Acyl-coenzyme A oxidase acox-1.4 (acox-1.4) in Caenorhabditis elegans

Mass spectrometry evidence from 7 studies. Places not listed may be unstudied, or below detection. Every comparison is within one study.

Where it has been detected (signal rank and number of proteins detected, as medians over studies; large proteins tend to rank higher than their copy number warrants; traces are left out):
intestine [#1400 of 2200 (1 study)]
larva [#2100 of 3300 (1 study)]
whole body [#2800 of 5200 (2 studies, 2400 to 3200)]
young adult [#3300 of 4900 (1 study)]
L4 larva [#3600 of 6000 (1 study)]

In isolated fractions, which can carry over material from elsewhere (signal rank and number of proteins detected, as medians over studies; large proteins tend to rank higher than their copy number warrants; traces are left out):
L4 larva, mitochondria [#1600 of 5900 (1 study)]

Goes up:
L3 larvae (exiting dauer) vs dauer larvae — whole daf-2(e1370) mutant Caenorhabditis elegans larvae — quantified only in L3 larva (n=3)

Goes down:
ncl-1 RNAi vs control RNAi at adult day 2 — whole adult Caenorhabditis elegans worms fed E. coli HT115 — 1.7x (n=5)
adult day 12 vs adult day 2, both control RNAi — whole adult Caenorhabditis elegans worms fed E. coli HT115 — 2x (n=5)
cisplatin (300 ug/ml, 6 h) vs untreated — 1-day-old adult Caenorhabditis elegans wild-type worms — 1.6x (n=4)
cisplatin (300 ug/ml, 6 h) vs untreated, in sek-1 mutants — 1-day-old adult Caenorhabditis elegans sek-1 mutant worms — 1.7x (n=4)